# malX Maltooligosaccharide ABC transporter solute-binding lipoprotein in Streptococcus pneumoniae

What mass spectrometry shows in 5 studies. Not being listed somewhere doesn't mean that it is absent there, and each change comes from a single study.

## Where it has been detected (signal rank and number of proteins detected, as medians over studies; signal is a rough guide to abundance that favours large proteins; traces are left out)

• cultured cells	no. 130 of 1100 (4 studies, 8 to 310)

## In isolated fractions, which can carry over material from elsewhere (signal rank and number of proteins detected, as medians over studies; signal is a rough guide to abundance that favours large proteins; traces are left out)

• cultured cells, extracellular vesicles	no. 1 of 660 (1 study)

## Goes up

• in vivo-mimicking metal medium (IVM-CDM) vs standard CDM, in Streptococcus pneumoniae strain BHN418 cultured to exponential phase: 1.7x (n=3)

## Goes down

• RPMI with glucose vs serum, in cultures of Streptococcus pneumoniae strain 180-15: 4.4x (n=6)
• RPMI with galactose vs serum, in cultures of Streptococcus pneumoniae strain 180-15: 4.7x (n=6)
• RPMI with galactose vs serum, in cultures of Streptococcus pneumoniae strain 180-2: 2.9x (n=6)